BTBD19, BTB/POZ domain-containing protein 19, Homo sapiens [C9JJ37]

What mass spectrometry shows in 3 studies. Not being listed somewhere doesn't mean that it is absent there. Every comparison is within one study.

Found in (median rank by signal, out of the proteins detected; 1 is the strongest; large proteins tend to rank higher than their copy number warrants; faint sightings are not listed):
• SK-MEL-28 cells — rank 7400 of 11000 (1 study)

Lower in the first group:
• 100 mM ethanol for 48 h vs untreated, in human VL-17A cells (HepG2 derivative overexpressing alcohol dehydrogenase and CYP2E1): 2.2-fold (n=5)

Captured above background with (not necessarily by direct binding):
• anti-EZH2 pull-down vs IgG control, in immunoprecipitates from human LM MEL45 melanoma cells: quantified only in EZH2 IP (n=3)